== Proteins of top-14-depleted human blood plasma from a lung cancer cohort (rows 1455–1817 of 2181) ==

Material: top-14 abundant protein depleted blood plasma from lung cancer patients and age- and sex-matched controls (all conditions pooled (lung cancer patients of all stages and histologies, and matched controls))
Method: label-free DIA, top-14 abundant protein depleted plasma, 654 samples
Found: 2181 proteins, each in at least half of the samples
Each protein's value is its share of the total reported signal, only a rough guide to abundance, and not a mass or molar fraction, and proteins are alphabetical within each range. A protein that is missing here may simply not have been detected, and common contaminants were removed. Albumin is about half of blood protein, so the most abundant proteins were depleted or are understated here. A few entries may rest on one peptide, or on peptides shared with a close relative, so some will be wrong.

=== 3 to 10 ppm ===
symbol,description
ANKS3,Ankyrin repeat and SAM domain-containing protein 3
ARF3/ARF1,ADP-ribosylation factor 3
ATP5MK,"ATP synthase F(0) complex subunit k, mitochondrial"
CHD4,Chromodomain-helicase-DNA-binding protein 4
ENO3,Beta-enolase
GALNT6,Polypeptide N-acetylgalactosaminyltransferase 6
GLRX3,Glutaredoxin-3
GNA13,Guanine nucleotide-binding protein subunit alpha-13
JSRP1,Junctional sarcoplasmic reticulum protein 1
LAMC1,Laminin subunit gamma-1
MGAT5,"Alpha-1,6-mannosylglycoprotein 6-beta-N-acetylglucosaminyltransferase A"
MMP16,Matrix metalloproteinase-16
MSN,Moesin
NENF,Neudesin
NUTF2,Nuclear transport factor 2
Q3C1V9,Putative uncharacterized protein ENSP00000334305
RAB33B,Ras-related protein Rab-33B
RAPGEF2,Rap guanine nucleotide exchange factor 2
SCGB1A1,Uteroglobin
SSC5D,Soluble scavenger receptor cysteine-rich domain-containing protein SSC5D

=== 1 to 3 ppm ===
gene_name,description
A0A0G2JRQ6,Ig-like domain-containing protein
ABCA1,Phospholipid-transporting ATPase ABCA1
ABCC9,ATP-binding cassette sub-family C member 9
ACAT2,"Acetyl-CoA acetyltransferase, cytosolic"
ACY1,Aminoacylase-1
ADAMTS20,A disintegrin and metalloproteinase with thrombospondin motifs 20
ADAMTSL4,ADAMTS-like protein 4
ADGRE5,Adhesion G protein-coupled receptor E5
ADGRV1,Adhesion G-protein coupled receptor V1
ADH1C,Alcohol dehydrogenase 1C
ADH5,Alcohol dehydrogenase class-3
AFAP1L1,Actin filament-associated protein 1-like 1
AGO3,Protein argonaute-3
ALPL,"Alkaline phosphatase, tissue-nonspecific isozyme"
AMY2B,Alpha-amylase 2B
ANGPTL2,Angiopoietin-related protein 2
ANGPTL6,Angiopoietin-related protein 6
ANK1,Ankyrin-1
ANKEF1,Ankyrin repeat and EF-hand domain-containing protein 1
ANKRD18A,Ankyrin repeat domain-containing protein 18A
ANTXR2,Anthrax toxin receptor 2
ANXA1,Annexin A1
ANXA3,Annexin A3
APEH,Acylamino-acid-releasing enzyme
APOA5,Apolipoprotein A-V
ARG1,Arginase-1
ARHGDIA,Rho GDP-dissociation inhibitor 1
ARPC1B,Actin-related protein 2/3 complex subunit 1B
ARPC2,Actin-related protein 2/3 complex subunit 2
ARPC4,Actin-related protein 2/3 complex subunit 4
ASAH1,Acid ceramidase
ASL,Argininosuccinate lyase
ASPM,Abnormal spindle-like microcephaly-associated protein
ATG9B,Autophagy-related protein 9B
ATP2A1,Sarcoplasmic/endoplasmic reticulum calcium ATPase 1
B3GNT7,"UDP-GlcNAc:betaGal beta-1,3-N-acetylglucosaminyltransferase 7"
BASP1,Brain acid soluble protein 1
BCAM,Basal cell adhesion molecule
BEND5,BEN domain-containing protein 5
BLVRA,Biliverdin reductase A
BMP1,Bone morphogenetic protein 1
BOC,Brother of CDO
C7orf33,Uncharacterized protein C7orf33
CA6,Carbonic anhydrase 6
CAND1,Cullin-associated NEDD8-dissociated protein 1
CAPN1,Calpain-1 catalytic subunit
CAPNS2,Calpain small subunit 2
CAPZB,F-actin-capping protein subunit beta
CASZ1,Zinc finger protein castor homolog 1
CCDC70,Coiled-coil domain-containing protein 70
CCDC86,Coiled-coil domain-containing protein 86
CCL15,C-C motif chemokine 15
CD46,Membrane cofactor protein
CD47,Leukocyte surface antigen CD47
CD48,CD48 antigen
CD9,CD9 antigen
CD99,CD99 antigen
CDH17,Cadherin-17
CELA3B,Chymotrypsin-like elastase family member 3B
CEMIP,Cell migration-inducing and hyaluronan-binding protein
CHST10,Carbohydrate sulfotransferase 10
CILP,Cartilage intermediate layer protein 1
CKMT1A,"Creatine kinase U-type, mitochondrial"
CLCNKA,Chloride channel protein ClC-Ka
CLN5,Bis(monoacylglycero)phosphate synthase CLN5
CLPTM1,Putative lipid scramblase CLPTM1
CLSPN,Claspin
CLSTN1,Calsyntenin-1
COL6A2,Collagen alpha-2(VI) chain
COLEC12,Collectin-12
COTL1,Coactosin-like protein
CPA1,Carboxypeptidase A1
CPD,Carboxypeptidase D
CRELD1,Protein disulfide isomerase CRELD1
CRYZ,Quinone oxidoreductase
CTSA,Lysosomal protective protein
CTSG,Cathepsin G
CYP27B1,"25-hydroxyvitamin D-1 alpha hydroxylase, mitochondrial"
DAGLA,Diacylglycerol lipase-alpha
DBR1,Lariat debranching enzyme
DCBLD1,"Discoidin, CUB and LCCL domain-containing protein 1"
DDR1,Epithelial discoidin domain-containing receptor 1
DEK,Protein DEK
DHX57,Putative ATP-dependent RNA helicase DHX57
DNAH3,Dynein axonemal heavy chain 3
DNASE1,Deoxyribonuclease-1
DNER,Delta and Notch-like epidermal growth factor-related receptor
DOCK1,Dedicator of cytokinesis protein 1
DPT,Dermatopontin
ECI1,"Enoyl-CoA delta isomerase 1, mitochondrial"
EIF4A1,Eukaryotic initiation factor 4A-I
EIF5A,Eukaryotic translation initiation factor 5A-1
EMX1/EMX2,Homeobox protein EMX1
ENDOD1,Endonuclease domain-containing 1 protein
EPHA1,Ephrin type-A receptor 1
EPHB4,Ephrin type-B receptor 4
EPPK1,Epiplakin
ERAP1,Endoplasmic reticulum aminopeptidase 1
ERP44,Endoplasmic reticulum resident protein 44
ESAM,Endothelial cell-selective adhesion molecule
ESD,S-formylglutathione hydrolase
EXOC3-AS1,Uncharacterized protein EXOC3-AS1
F8,Coagulation factor VIII
FAM181B,Protein FAM181B
FAM234A,Protein FAM234A
FAT4,Protocadherin Fat 4
FBLN2,Fibulin-2
FBXO41,F-box only protein 41
FERMT3,Fermitin family homolog 3
FGFBP2,Fibroblast growth factor-binding protein 2
FLNC,Filamin-C
FSCN1,Fascin
FUBP3,Far upstream element-binding protein 3
GALE,UDP-glucose 4-epimerase
GALM,Galactose mutarotase
GALNS,N-acetylgalactosamine-6-sulfatase
GALNT1,Polypeptide N-acetylgalactosaminyltransferase 1
GALNT12,Polypeptide N-acetylgalactosaminyltransferase 12
GALNT2,Polypeptide N-acetylgalactosaminyltransferase 2
GALNT5,Polypeptide N-acetylgalactosaminyltransferase 5
GALNT7,N-acetylgalactosaminyltransferase 7
GANAB,Neutral alpha-glucosidase AB
GAS6,Growth arrest-specific protein 6
GBE1,"1,4-alpha-glucan-branching enzyme"
GDA,Guanine deaminase
GGCT,Gamma-glutamylcyclotransferase
GGT5,Glutathione hydrolase 5 proenzyme
GGT7,Glutathione hydrolase 7
GHR,Growth hormone receptor
GLOD4,Glyoxalase domain-containing protein 4
GLUD1,"Glutamate dehydrogenase 1, mitochondrial"
GMCL1,Germ cell-less protein-like 1
GMIP,GEM-interacting protein
GNAI1,Guanine nucleotide-binding protein G(i) subunit alpha-1
GNPTAB,N-acetylglucosamine-1-phosphotransferase subunits alpha/beta
GOLIM4,Golgi integral membrane protein 4
GP6,Platelet glycoprotein VI
GPD1,"Glycerol-3-phosphate dehydrogenase [NAD(+)], cytoplasmic"
GREB1L,GREB1-like protein
GRN,Progranulin
GSTT1,Glutathione S-transferase theta-1
GTF2H2C,General transcription factor IIH subunit 2-like protein
GUSB,Beta-glucuronidase
HAVCR2,Hepatitis A virus cellular receptor 2
HINT1,Adenosine 5'-monophosphoramidase HINT1
HLA-DRA,"HLA class II histocompatibility antigen, DR alpha chain"
HLA-DRB1,"HLA class II histocompatibility antigen, DRB1 beta chain"
HMCN1,Hemicentin-1
HMCN2,Hemicentin-2
HSP90AA1,Heat shock protein HSP 90-alpha
HSPA4,Heat shock 70 kDa protein 4
HSPH1,Heat shock protein 105 kDa
HTRA1,Serine protease HTRA1
IDH1,Isocitrate dehydrogenase [NADP] cytoplasmic
IDS,Iduronate 2-sulfatase
IFNAR2,Interferon alpha/beta receptor 2
IGFBP5,Insulin-like growth factor-binding protein 5
IGHD,Immunoglobulin heavy constant delta
IGHV1OR15-1,Immunoglobulin heavy variable 1/OR15-1 (non-functional)
IGHV3-72,Immunoglobulin heavy variable 3-72
IGKV1D-16,Immunoglobulin kappa variable 1D-16
IGKV2-28/IGKV2D-28,Immunoglobulin kappa variable 2-28
IGKV2-30,Immunoglobulin kappa variable 2-30
IGKV6D-21,Immunoglobulin kappa variable 6D-21
IGLV1-40,Immunoglobulin lambda variable 1-40
IGLV1-44,Immunoglobulin lambda variable 1-44
IGLV2-18,Immunoglobulin lambda variable 2-18
IGLV9-49,Immunoglobulin lambda variable 9-49
IGSF10,Immunoglobulin superfamily member 10
IHO1,Interactor of HORMAD1 protein 1
ILK,Scaffold protein ILK
IPO8,Importin-8
ISOC1,Isochorismatase domain-containing protein 1
ITGA9,Integrin alpha-9
ITGB3BP,Centromere protein R
ITPR1,"Inositol 1,4,5-trisphosphate-gated calcium channel ITPR1"
JAML,Junctional adhesion molecule-like
JMJD1C,Probable JmjC domain-containing histone demethylation protein 2C
KDR,Vascular endothelial growth factor receptor 2
KIF26A,Kinesin-like protein KIF26A
KIF5A,Kinesin heavy chain isoform 5A
KLK9,Kallikrein-9
LAMA5,Laminin subunit alpha-5
LAMB2,Laminin subunit beta-2
LEP,Leptin
LILRA2,Leukocyte immunoglobulin-like receptor subfamily A member 2
LMAN1,Protein ERGIC-53
LRRC36,Leucine-rich repeat-containing protein 36
LRRIQ3,Leucine-rich repeat and IQ domain-containing protein 3
LTF,Lactotransferrin
LTV1,Protein LTV1 homolog
LYPD3,Ly6/PLAUR domain-containing protein 3
LZIC,Protein LZIC
MADCAM1,Mucosal addressin cell adhesion molecule 1
MAFB,Transcription factor MafB
MAN1C1,"Mannosyl-oligosaccharide 1,2-alpha-mannosidase IC"
MAN2A2,Alpha-mannosidase 2x
MAN2B1,Lysosomal alpha-mannosidase
MCPH1,Microcephalin
ME1,NADP-dependent malic enzyme
MED16,Mediator of RNA polymerase II transcription subunit 16
MED23,Mediator of RNA polymerase II transcription subunit 23
MICAL2,[F-actin]-monooxygenase MICAL2
MLEC,Malectin
MLYCD,"Malonyl-CoA decarboxylase, mitochondrial"
MOXD1,DBH-like monooxygenase protein 1
MRPL15,Large ribosomal subunit protein uL15m
MSI2,RNA-binding protein Musashi homolog 2
MTCL1,Microtubule cross-linking factor 1
MTPN,Myotrophin
MUC19,Mucin-19
NAPG,Gamma-soluble NSF attachment protein
NAPRT,Nicotinate phosphoribosyltransferase
NASP,Nuclear autoantigenic sperm protein
NEFH,Neurofilament heavy polypeptide
NELL2,Protein kinase C-binding protein NELL2
NKX3-2,Homeobox protein Nkx-3.2
NME2P1,Putative nucleoside diphosphate kinase
NME3,Nucleoside diphosphate kinase 3
NPTX1,Neuronal pentraxin-1
NQO2,Ribosyldihydronicotinamide dehydrogenase [quinone]
NRP2,Neuropilin-2
NRXN1,Neurexin-1
NTM,Neurotrimin
OCIAD1,OCIA domain-containing protein 1
OR2T10,Olfactory receptor 2T10
OR4A47/OR4A4P,Olfactory receptor 4A47
PAFAH1B2,Platelet-activating factor acetylhydrolase IB subunit alpha2
PAFAH1B3,Platelet-activating factor acetylhydrolase IB subunit alpha1
PALM3,Paralemmin-3
PANX2,Pannexin-2
PCDH1,Protocadherin-1
PCDH9,Protocadherin-9
PDIA4,Protein disulfide-isomerase A4
PEDS1,Plasmanylethanolamine desaturase 1
PGC,Gastricsin
PGM1,Phosphoglucomutase-1
PKD1,Polycystin-1
PLAA,Phospholipase A-2-activating protein
PLCB3,"1-phosphatidylinositol 4,5-bisphosphate phosphodiesterase beta-3"
PLD3,5'-3' exonuclease PLD3
PLEK,Pleckstrin
PLIN3,Perilipin-3
PLOD1,"Procollagen-lysine,2-oxoglutarate 5-dioxygenase 1"
PLXDC1,Plexin domain-containing protein 1
PLXNA1,Plexin-A1
PM20D1,N-fatty-acyl-amino acid synthase/hydrolase PM20D1
PMEL,Melanocyte protein PMEL
POMGNT1,"Protein O-linked-mannose beta-1,2-N-acetylglucosaminyltransferase 1"
POU2F1,"POU domain, class 2, transcription factor 1"
PPIB,Peptidyl-prolyl cis-trans isomerase B
PPP2R1A,Serine/threonine-protein phosphatase 2A 65 kDa regulatory subunit A alpha isoform
PRPF18,Pre-mRNA-splicing factor 18
PRSS16,Thymus-specific serine protease
PSMB3,Proteasome subunit beta type-3
PSMB7,Proteasome subunit beta type-7
PSMB8,Proteasome subunit beta type-8
PTK7,Inactive tyrosine-protein kinase 7
PTPA,Serine/threonine-protein phosphatase 2A activator
PTPRB,Receptor-type tyrosine-protein phosphatase beta
RARRES2,Retinoic acid receptor responder protein 2
RASA1,Ras GTPase-activating protein 1
RETN,Resistin
RILPL1,RILP-like protein 1
RNF207,RING finger protein 207
RNF216,E3 ubiquitin-protein ligase RNF216
ROBO1,Roundabout homolog 1
RSU1,Ras suppressor protein 1
S100A11,Protein S100-A11
S100A12,Protein S100-A12
S100P,Protein S100-P
SAE1,SUMO-activating enzyme subunit 1
SCG3,Secretogranin-3
SCYL2,SCY1-like protein 2
SEMA3A,Semaphorin-3A
SEMA3F,Semaphorin-3F
SEMA6D,Semaphorin-6D
SERPINB6,Serpin B6
SHROOM3,Protein Shroom3
SIRPB1,Signal-regulatory protein beta-1
SLC27A2,Long-chain fatty acid transport protein 2
SLC2A1,"Solute carrier family 2, facilitated glucose transporter member 1"
SLC4A1,Band 3 anion transport protein
SLITRK2,SLIT and NTRK-like protein 2
SLURP1,Secreted Ly-6/uPAR-related protein 1
SORCS3,VPS10 domain-containing receptor SorCS3
SP100,Nuclear autoantigen Sp-100
SP9,Transcription factor Sp9
SPINK1,Serine protease inhibitor Kazal-type 1
SPINK5,Serine protease inhibitor Kazal-type 5
SPINT1,Kunitz-type protease inhibitor 1
SPON2,Spondin-2
SRCAP,Helicase SRCAP
ST8SIA4,"CMP-N-acetylneuraminate-poly-alpha-2,8-sialyltransferase"
STAC3,SH3 and cysteine-rich domain-containing protein 3
SUSD2,Sushi domain-containing protein 2
SYNPO2,Synaptopodin-2
TECTA,Alpha-tectorin
TENM2,Teneurin-2
TGFB1,Transforming growth factor beta-1 proprotein
TGFBR3,Transforming growth factor beta receptor type 3
TGOLN2,Trans-Golgi network integral membrane protein 2
THOP1,Thimet oligopeptidase
THSD1,Thrombospondin type-1 domain-containing protein 1
TJP1,Tight junction protein 1
TKFC,Triokinase/FMN cyclase
TMED2,Transmembrane emp24 domain-containing protein 2
TMEM190,Transmembrane protein 190
TMEM198,Transmembrane protein 198
TMX4,Thioredoxin-related transmembrane protein 4
TOPBP1,DNA topoisomerase 2-binding protein 1
TRAJ61,T cell receptor alpha joining 61 (non-functional)
TREH,Trehalase
TSPAN11,Tetraspanin-11
TUBB1,Tubulin beta-1 chain
TUBB4B,Tubulin beta-4B chain
TXNDC17,Thioredoxin domain-containing protein 17
TXNDC5,Thioredoxin domain-containing protein 5
TXNRD1,"Thioredoxin reductase 1, cytoplasmic"
TYRO3,Tyrosine-protein kinase receptor TYRO3
UBA6,Ubiquitin-like modifier-activating enzyme 6
UBAP2,Ubiquitin-associated protein 2
UBE2L3,Ubiquitin-conjugating enzyme E2 L3
UBE2N,Ubiquitin-conjugating enzyme E2 N
UNC13D,Protein unc-13 homolog D
USH2A,Usherin
USP14,Ubiquitin carboxyl-terminal hydrolase 14
UVRAG,UV radiation resistance-associated gene protein
VCP,Transitional endoplasmic reticulum ATPase
VIPR1,Vasoactive intestinal polypeptide receptor 1
VMO1,Vitelline membrane outer layer protein 1 homolog
VWA8,von Willebrand factor A domain-containing protein 8
WDR75,WD repeat-containing protein 75
WFDC2,WAP four-disulfide core domain protein 2
WIPI2,WD repeat domain phosphoinositide-interacting protein 2
YIPF3,Protein YIPF3
YWHAH,14-3-3 protein eta
YWHAQ,14-3-3 protein theta
ZFYVE19,Abscission/NoCut checkpoint regulator
ZNF248,Zinc finger protein 248
ZNF536,Zinc finger protein 536
ZNF57,Zinc finger protein 57
ZW10,Centromere/kinetochore protein zw10 homolog